**Rattus norvegicus Mitochondrial assembly of ribosomal large subunit 1 (Malsu1)**

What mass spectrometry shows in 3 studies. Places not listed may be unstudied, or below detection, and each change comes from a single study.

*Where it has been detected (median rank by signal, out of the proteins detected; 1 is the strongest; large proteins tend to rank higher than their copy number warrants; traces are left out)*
INS-1E cells; rank 5300 of 10000 (1 study)

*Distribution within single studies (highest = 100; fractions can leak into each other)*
fractions of INS-1E cells: membranes 100, whole 40, nucleus 36

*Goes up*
membrane-enriched fraction of rat L6 myoblast cell line differentiated into myotubes; 7-day myotubes vs undifferentiated myoblasts: 1.4-fold (n=3)

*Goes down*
rat INS-1E insulinoma cells; thapsigargin 200 nM (24 h) vs untreated: 1.3-fold (n=2)

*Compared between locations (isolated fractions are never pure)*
Rattus norvegicus INS-1E cells; membrane fraction vs total lysate: 2.1-fold higher (n=3)